luxS S-ribosylhomocysteine lyase in Enterococcus faecalis [Q836D3]

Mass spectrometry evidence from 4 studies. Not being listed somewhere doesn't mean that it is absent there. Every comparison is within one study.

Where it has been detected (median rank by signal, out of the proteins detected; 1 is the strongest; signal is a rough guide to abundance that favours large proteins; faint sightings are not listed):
biofilm (Proteus mirabilis with Enterococcus faecalis)  #190 of 5000 (1 study)
cultured cells  #140 of 1700 (2 studies, 95 to 180)

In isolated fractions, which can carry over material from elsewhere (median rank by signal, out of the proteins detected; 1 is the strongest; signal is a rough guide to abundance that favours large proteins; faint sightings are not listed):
cultured cells, soluble fraction  #120 of 1500 (1 study)